Title: Caenorhabditis elegans C45B2.2 (Neuropeptide-Like Protein)

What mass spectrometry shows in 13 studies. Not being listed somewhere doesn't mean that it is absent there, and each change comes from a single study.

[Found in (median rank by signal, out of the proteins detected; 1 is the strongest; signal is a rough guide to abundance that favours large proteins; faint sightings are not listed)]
- whole body [rank 1300 of 5100 (3 studies, 1100 to 2100)]
- larva [rank 1200 of 3300 (1 study)]
- young adult [rank 1700 of 5200 (2 studies, 1300 to 2100)]
- whole organism [rank 2200 of 3800 (3 studies, 1900 to 2300)]
- whole animal [rank 2600 of 5000 (3 studies, 1600 to 2800)]

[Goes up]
- whole daf-2(e1370) mutant Caenorhabditis elegans larvae | L3 larvae (exiting dauer) vs dauer larvae | 18x (n=3)
- soluble fraction of lysate from non-synchronized hsp-17 deletion Caenorhabditis elegans heated at 37 °C | added Hsp17 vs no added chaperone | 1.7x (n=4)
- whole adult C. elegans worms | daf-2(e1370) vs wild type, both at day 15 of adulthood | 5.7x (n=4)

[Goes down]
- whole day 5 adult Caenorhabditis elegans worms | rpn-6 RNAi vs empty vector RNAi | quantified only in Vector RNAi (n=3)